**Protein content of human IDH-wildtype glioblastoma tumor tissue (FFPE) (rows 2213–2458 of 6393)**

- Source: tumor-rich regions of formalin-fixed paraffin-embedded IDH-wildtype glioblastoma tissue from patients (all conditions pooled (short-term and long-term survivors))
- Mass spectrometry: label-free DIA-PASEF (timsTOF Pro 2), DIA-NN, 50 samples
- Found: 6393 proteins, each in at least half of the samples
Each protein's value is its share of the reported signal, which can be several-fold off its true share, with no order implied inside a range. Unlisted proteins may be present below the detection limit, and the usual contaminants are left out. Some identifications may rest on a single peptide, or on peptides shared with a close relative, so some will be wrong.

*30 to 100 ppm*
- AARS2, Alanine--tRNA ligase, mitochondrial [Q5JTZ9]
- ACAD8, Isobutyryl-CoA dehydrogenase, mitochondrial [Q9UKU7]
- ACAD9, Complex I assembly factor ACAD9, mitochondrial [Q9H845]
- ACOT8, Acyl-coenzyme A thioesterase 8 [O14734]
- ACSL1, Long-chain-fatty-acid--CoA ligase 1 [P33121]
- ADCYAP1R1, Pituitary adenylate cyclase-activating polypeptide type I receptor [P41586]
- AGPAT3, 1-acyl-sn-glycerol-3-phosphate acyltransferase gamma [Q9NRZ7]
- AGPS, Alkyldihydroxyacetonephosphate synthase, peroxisomal [O00116]
- AGTRAP, Type-1 angiotensin II receptor-associated protein [Q6RW13]
- AKAP1, A-kinase anchor protein 1, mitochondrial [Q92667]
- ANKS1B, Ankyrin repeat and sterile alpha motif domain-containing protein 1B [Q7Z6G8]
- ANO6, Anoctamin-6 [Q4KMQ2]
- AP3D1, AP-3 complex subunit delta-1 [O14617]
- APPL2, DCC-interacting protein 13-beta [Q8NEU8]
- ARGLU1, Arginine and glutamate-rich protein 1 [Q9NWB6]
- ARMC10, Armadillo repeat-containing protein 10 [Q8N2F6]
- ARMCX3, Armadillo repeat-containing X-linked protein 3 [Q9UH62]
- ARSA, Arylsulfatase A [P15289]
- BRE
- BST1, ADP-ribosyl cyclase/cyclic ADP-ribose hydrolase 2 [Q10588]
- C2orf72, Uncharacterized protein C2orf72 [A6NCS6]
- C8B, Complement component C8 beta chain [P07358]
- CADM3, Cell adhesion molecule 3 [Q8N126]
- CAMK2G, Calcium/calmodulin-dependent protein kinase type II subunit gamma [Q13555]
- CAMP, Cathelicidin antimicrobial peptide [P49913]
- CARM1, Histone-arginine methyltransferase CARM1 [Q86X55]
- CBS, Cystathionine beta-synthase [P35520]
- CC2D1A, Coiled-coil and C2 domain-containing protein 1A [Q6P1N0]
- CCBL2
- CCDC22, Coiled-coil domain-containing protein 22 [O60826]
- CD163, Scavenger receptor cysteine-rich type 1 protein M130 [Q86VB7]
- CHADL, Chondroadherin-like protein [Q6NUI6]
- CIAPIN1, Anamorsin [Q6FI81]
- CLASP1, CLIP-associating protein 1 [Q7Z460]
- CLCC1, Chloride channel CLIC-like protein 1 [Q96S66]
- CLIP1, CAP-Gly domain-containing linker protein 1 [P30622]
- CLPP, ATP-dependent Clp protease proteolytic subunit, mitochondrial [Q16740]
- CNRIP1, CB1 cannabinoid receptor-interacting protein 1 [Q96F85]
- COL14A1, Collagen alpha-1(XIV) chain [Q05707]
- COMMD3, COMM domain-containing protein 3 [Q9UBI1]
- COPS2, COP9 signalosome complex subunit 2 [P61201]
- COPS5, COP9 signalosome complex subunit 5 [Q92905]
- CPB2, Carboxypeptidase B2 [Q96IY4]
- CPE, Carboxypeptidase E [P16870]
- CPSF3, Cleavage and polyadenylation specificity factor subunit 3 [Q9UKF6]
- CRIP1, Cysteine-rich protein 1 [P50238]
- CTSZ, Cathepsin Z [Q9UBR2]
- CUL5, Cullin-5 [Q93034]
- CYBB, NADPH oxidase 2 [P04839]
- CYP51A1, Lanosterol 14-alpha demethylase [Q16850]
- DAP3, Small ribosomal subunit protein mS29 [P51398]
- DDX42, ATP-dependent RNA helicase DDX42 [Q86XP3]
- DERL1, Derlin-1 [Q9BUN8]
- DIAPH1, Protein diaphanous homolog 1 [O60610]
- DKC1, H/ACA ribonucleoprotein complex subunit DKC1 [O60832]
- DMD, Dystrophin [P11532]
- DNAJB2, DnaJ homolog subfamily B member 2 [P25686]
- DPP6, A-type potassium channel modulatory protein DPP6 [P42658]
- DPY19L3, Protein C-mannosyl-transferase DPY19L3 [Q6ZPD9]
- DRG1, Developmentally-regulated GTP-binding protein 1 [Q9Y295]
- DST, Dystonin [Q03001]
- DTD1, D-aminoacyl-tRNA deacylase 1 [Q8TEA8]
- EFEMP2, EGF-containing fibulin-like extracellular matrix protein 2 [O95967]
- EIF2B4, Translation initiation factor eIF2B subunit delta [Q9UI10]
- EIF2S3, Eukaryotic translation initiation factor 2 subunit 3 [P41091]
- EIF5B, Eukaryotic translation initiation factor 5B [O60841]
- EMC2, ER membrane protein complex subunit 2 [Q15006]
- EMC8, ER membrane protein complex subunit 8 [O43402]
- EML2, Echinoderm microtubule-associated protein-like 2 [O95834]
- ENSA, Alpha-endosulfine [O43768]
- EPM2AIP1, EPM2A-interacting protein 1 [Q7L775]
- ETFDH, Electron transfer flavoprotein-ubiquinone oxidoreductase, mitochondrial [Q16134]
- EXOC8, Exocyst complex component 8 [Q8IYI6]
- F11R, Junctional adhesion molecule A [Q9Y624]
- F12, Coagulation factor XII [P00748]
- FCGR3A, Low affinity immunoglobulin gamma Fc region receptor III-A [P08637]
- FCGRT, IgG receptor FcRn large subunit p51 [P55899]
- FEN1, Flap endonuclease 1 [P39748]
- FGF2, Fibroblast growth factor 2 [P09038]
- FIP1L1, Pre-mRNA 3'-end-processing factor FIP1 [Q6UN15]
- GDAP1, Ganglioside-induced differentiation-associated protein 1 [Q8TB36]
- GIPC1, PDZ domain-containing protein GIPC1 [O14908]
- GMPPA, Mannose-1-phosphate guanylyltransferase regulatory subunit alpha [Q96IJ6]
- GPM6B, Neuronal membrane glycoprotein M6-b [Q13491]
- GPR56
- GTF3C5, General transcription factor 3C polypeptide 5 [Q9Y5Q8]
- H6PD, GDH/6PGL endoplasmic bifunctional protein [O95479]
- HAX1, HCLS1-associated protein X-1 [O00165]
- HCLS1, Hematopoietic lineage cell-specific protein [P14317]
- HEATR2
- HECTD3, E3 ubiquitin-protein ligase HECTD3 [Q5T447]
- HLA-DRA, HLA class II histocompatibility antigen, DR alpha chain [P01903]
- HNRNPUL1, Heterogeneous nuclear ribonucleoprotein U-like protein 1 [Q9BUJ2]
- HSDL1, Inactive hydroxysteroid dehydrogenase-like protein 1 [Q3SXM5]
- IBA57, Iron-sulfur cluster assembly factor IBA57, mitochondrial [Q5T440]
- IFI16, Gamma-interferon-inducible protein 16 [Q16666]
- IFT27, Intraflagellar transport protein 27 homolog [Q9BW83]
- IGBP1, Immunoglobulin-binding protein 1 [P78318]
- IL16, Pro-interleukin-16 [Q14005]
- ILKAP, Integrin-linked kinase-associated serine/threonine phosphatase 2C [Q9H0C8]
- ILVBL, 2-hydroxyacyl-CoA lyase 2 [A1L0T0]
- INPPL1, Phosphatidylinositol 3,4,5-trisphosphate 5-phosphatase 2 [O15357]
- ITGA1, Integrin alpha-1 [P56199]
- ITGA3, Integrin alpha-3 [P26006]
- KDSR, 3-ketodihydrosphingosine reductase [Q06136]
- KIF13B, Kinesin-like protein KIF13B [Q9NQT8]
- KPNA1, Importin subunit alpha-5 [P52294]
- L1CAM, Neural cell adhesion molecule L1 [P32004]
- LAMA2, Laminin subunit alpha-2 [P24043]
- LAMTOR5, Ragulator complex protein LAMTOR5 [O43504]
- LSM2, U6 snRNA-associated Sm-like protein LSm2 [Q9Y333]
- LSM4, U6 snRNA-associated Sm-like protein LSm4 [Q9Y4Z0]
- LUC7L3, Luc7-like protein 3 [O95232]
- LYN, Tyrosine-protein kinase Lyn [P07948]
- MAN2C1, Alpha-mannosidase 2C1 [Q9NTJ4]
- MAP2K1, Dual specificity mitogen-activated protein kinase kinase 1 [Q02750]
- MAP4K4, Mitogen-activated protein kinase kinase kinase kinase 4 [O95819]
- MATN2, Matrilin-2 [O00339]
- MECR, Enoyl-[acyl-carrier-protein] reductase, mitochondrial [Q9BV79]
- MED23, Mediator of RNA polymerase II transcription subunit 23 [Q9ULK4]
- MRPL22, Large ribosomal subunit protein uL22m [Q9NWU5]
- MRPL38, Large ribosomal subunit protein mL38 [Q96DV4]
- MT-CYB, Cytochrome b [P00156]
- MYL6B, Myosin light chain 6B [P14649]
- NAA15, N-alpha-acetyltransferase 15, NatA auxiliary subunit [Q9BXJ9]
- NAGLU, Alpha-N-acetylglucosaminidase [P54802]
- NAPRT1
- NBAS, NBAS subunit of NRZ tethering complex [A2RRP1]
- NCKIPSD, NCK-interacting protein with SH3 domain [Q9NZQ3]
- NDUFB6, NADH dehydrogenase [ubiquinone] 1 beta subcomplex subunit 6 [O95139]
- NFS1, Cysteine desulfurase [Q9Y697]
- NIPSNAP3A, Protein NipSnap homolog 3A [Q9UFN0]
- NLRC3, NLR family CARD domain-containing protein 3 [Q7RTR2]
- NMT1, Glycylpeptide N-tetradecanoyltransferase 1 [P30419]
- NOL3, Nucleolar protein 3 [O60936]
- NQO1, NAD(P)H dehydrogenase [quinone] 1 [P15559]
- NRP2, Neuropilin-2 [O60462]
- NT5C, 5'(3')-deoxyribonucleotidase, cytosolic type [Q8TCD5]
- NTM, Neurotrimin [Q9P121]
- NUCB2, Nucleobindin-2 [P80303]
- NUDCD3, NudC domain-containing protein 3 [Q8IVD9]
- NUDT4, Diphosphoinositol polyphosphate phosphohydrolase 2 [Q9NZJ9]
- NUP214, Nuclear pore complex protein Nup214 [P35658]
- PBDC1, Protein PBDC1 [Q9BVG4]
- PCBD2, Pterin-4-alpha-carbinolamine dehydratase 2 [Q9H0N5]
- PCNP, PEST proteolytic signal-containing nuclear protein [Q8WW12]
- PCYT1A, Choline-phosphate cytidylyltransferase A [P49585]
- PDP1, [Pyruvate dehydrogenase [acetyl-transferring]]-phosphatase 1, mitochondrial [Q9P0J1]
- PHF5A, PHD finger-like domain-containing protein 5A [Q7RTV0]
- PHYHIPL, Phytanoyl-CoA hydroxylase-interacting protein-like [Q96FC7]
- PI4KA, Phosphatidylinositol 4-kinase alpha [P42356]
- PICALM, Phosphatidylinositol-binding clathrin assembly protein [Q13492]
- PLAA, Phospholipase A-2-activating protein [Q9Y263]
- PLBD2, Putative phospholipase B-like 2 [Q8NHP8]
- PLEKHA2, Pleckstrin homology domain-containing family A member 2 [Q9HB19]
- PMM2, Phosphomannomutase 2 [O15305]
- PNN, Pinin [Q9H307]
- POLDIP2, Polymerase delta-interacting protein 2 [Q9Y2S7]
- PPAT, Amidophosphoribosyltransferase [Q06203]
- PPFIA1, Liprin-alpha-1 [Q13136]
- PPOX, Protoporphyrinogen oxidase [P50336]
- PPP2R5E, Serine/threonine-protein phosphatase 2A 56 kDa regulatory subunit epsilon isoform [Q16537]
- PPP5C, Serine/threonine-protein phosphatase 5 [P53041]
- PRKAR2B, cAMP-dependent protein kinase type II-beta regulatory subunit [P31323]
- PRPH, Peripherin [P41219]
- PTDSS2, Phosphatidylserine synthase 2 [Q9BVG9]
- PTGES2, Prostaglandin E synthase 2 [Q9H7Z7]
- PXDN, Peroxidasin homolog [Q92626]
- RAB4B, Ras-related protein Rab-4B [P61018]
- RABL3, Rab-like protein 3 [Q5HYI8]
- RAD50, DNA repair protein RAD50 [Q92878]
- RAE1, mRNA export factor RAE1 [P78406]
- RANBP2, E3 SUMO-protein ligase RanBP2 [P49792]
- RANBP6, Ran-binding protein 6 [O60518]
- RANGAP1, Ran GTPase-activating protein 1 [P46060]
- RAVER1, Ribonucleoprotein PTB-binding 1 [Q8IY67]
- RBM42, RNA-binding protein 42 [Q9BTD8]
- RDH10, Retinol dehydrogenase 10 [Q8IZV5]
- RER1, Protein RER1 [O15258]
- RNF213, E3 ubiquitin-protein ligase RNF213 [Q63HN8]
- ROCK2, Rho-associated protein kinase 2 [O75116]
- RUFY2, RUN and FYVE domain-containing protein 2 [Q8WXA3]
- SARS2, Serine--tRNA ligase, mitochondrial [Q9NP81]
- SCYL1, N-terminal kinase-like protein [Q96KG9]
- SEC24B, Protein transport protein Sec24B [O95487]
- SF3A1, Splicing factor 3A subunit 1 [Q15459]
- SF3B14
- SH3GLB2, Endophilin-B2 [Q9NR46]
- SH3KBP1, SH3 domain-containing kinase-binding protein 1 [Q96B97]
- SLC16A3, Monocarboxylate transporter 4 [O15427]
- SMAP2, Stromal membrane-associated protein 2 [Q8WU79]
- SMC3, Structural maintenance of chromosomes protein 3 [Q9UQE7]
- SNTB1, Beta-1-syntrophin [Q13884]
- SNX17, Sorting nexin-17 [Q15036]
- SNX4, Sorting nexin-4 [O95219]
- SPCS2, Signal peptidase complex subunit 2 [Q15005]
- SPG20
- SPTBN2, Spectrin beta chain, non-erythrocytic 2 [O15020]
- SPTLC1, Serine palmitoyltransferase 1 [O15269]
- SRC, Proto-oncogene tyrosine-protein kinase Src [P12931]
- SRR, Serine racemase [Q9GZT4]
- STAB1, Stabilin-1 [Q9NY15]
- STIM1, Stromal interaction molecule 1 [Q13586]
- STRN, Striatin [O43815]
- STUB1, E3 ubiquitin-protein ligase CHIP [Q9UNE7]
- STX17, Syntaxin-17 [P56962]
- SULT1A1, Sulfotransferase 1A1 [P50225]
- SUPT16H, FACT complex subunit SPT16 [Q9Y5B9]
- SV2A, Synaptic vesicle glycoprotein 2A [Q7L0J3]
- SWAP70, Switch-associated protein 70 [Q9UH65]
- SYNJ2BP, Synaptojanin-2-binding protein [P57105]
- SYNPO, Synaptopodin [Q8N3V7]
- TARS2, Threonine--tRNA ligase, mitochondrial [Q9BW92]
- TBCD, Tubulin-specific chaperone D [Q9BTW9]
- TEX264, Testis-expressed protein 264 [Q9Y6I9]
- TGFB1I1, Transforming growth factor beta-1-induced transcript 1 protein [O43294]
- THOC3, THO complex subunit 3 [Q96J01]
- TMED1, Transmembrane emp24 domain-containing protein 1 [Q13445]
- TMLHE, Trimethyllysine dioxygenase, mitochondrial [Q9NVH6]
- TMUB1, Transmembrane and ubiquitin-like domain-containing protein 1 [Q9BVT8]
- TNFAIP2, Tumor necrosis factor alpha-induced protein 2 [Q03169]
- TNS1, Tensin-1 [Q9HBL0]
- TOMM40, Mitochondrial import receptor subunit TOM40 homolog [O96008]
- TTC38, Tetratricopeptide repeat protein 38 [Q5R3I4]
- TTYH1, Protein tweety homolog 1 [Q9H313]
- TUBB1, Tubulin beta-1 chain [Q9H4B7]
- TWF2, Twinfilin-2 [Q6IBS0]
- UBA3, NEDD8-activating enzyme E1 catalytic subunit [Q8TBC4]
- UBE2V2, Ubiquitin-conjugating enzyme E2 variant 2 [Q15819]
- UMPS, Uridine 5'-monophosphate synthase [P11172]
- UROD, Uroporphyrinogen decarboxylase [P06132]
- USP10, Ubiquitin carboxyl-terminal hydrolase 10 [Q14694]
- USP8, Ubiquitin carboxyl-terminal hydrolase 8 [P40818]
- VAC14, Protein VAC14 homolog [Q08AM6]
- VAMP3, Vesicle-associated membrane protein 3 [Q15836]
- VBP1, Prefoldin subunit 3 [P61758]
- VPS13C, Intermembrane lipid transfer protein VPS13C [Q709C8]
- VPS18, Vacuolar protein sorting-associated protein 18 homolog [Q9P253]
- VPS28, Vacuolar protein sorting-associated protein 28 homolog [Q9UK41]
- WAS, Actin nucleation-promoting factor WAS [P42768]
- WIPF2, WAS/WASL-interacting protein family member 2 [Q8TF74]
- WRB
- XPOT, Exportin-T [O43592]
- YARS2, Tyrosine--tRNA ligase, mitochondrial [Q9Y2Z4]
- YLPM1, YLP motif-containing protein 1 [P49750]
- ZNF326, DBIRD complex subunit ZNF326 [Q5BKZ1]